**Os06g0675700, Probable alpha-glucosidase Os06g0675700 in Oryza sativa**

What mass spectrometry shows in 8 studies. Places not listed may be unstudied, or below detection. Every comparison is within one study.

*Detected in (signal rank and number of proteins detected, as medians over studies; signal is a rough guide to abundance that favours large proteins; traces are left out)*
seed — rank 210 of 6000 (1 study)
leaf (Oryza sativa with Magnaporthe oryzae) — rank 560 of 2300 (1 study)
leaf — rank 970 of 6200 (5 studies, 360 to 3300)
seedling — rank 1800 of 4200 (1 study)
shoot (Oryza sativa with Rhizoctonia solani) — rank 1900 of 4300 (1 study)
shoot — rank 1900 of 4300 (1 study)

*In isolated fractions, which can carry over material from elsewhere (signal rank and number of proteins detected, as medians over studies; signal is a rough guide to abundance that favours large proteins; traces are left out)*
mature grain, starch granules — rank 69 of 1200 (1 study)

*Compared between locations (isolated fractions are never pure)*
Oryza sativa | seed vs leaf | 36-fold higher (n=3)